Title: Felis catus Ribosome receptor lysine/proline rich domain-containing protein (KTN1) [A0ABI7YLP5]

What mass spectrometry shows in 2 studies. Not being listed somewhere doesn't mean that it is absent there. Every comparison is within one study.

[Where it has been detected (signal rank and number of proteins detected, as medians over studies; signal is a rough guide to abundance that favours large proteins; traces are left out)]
* renal cortex  #170 of 2600 (1 study)
* renal medulla  #240 of 2400 (1 study)
* oocytes  #720 of 3200 (1 study)